# PE 24:0_20:3

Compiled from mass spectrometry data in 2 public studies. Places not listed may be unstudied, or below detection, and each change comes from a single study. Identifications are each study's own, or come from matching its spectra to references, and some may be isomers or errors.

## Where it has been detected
A549 cells (Homo sapiens): 1 study
A549 cells (Homo sapiens with Rickettsia parkeri): 1 study
MIA PaCa-2 cells (Homo sapiens): 1 study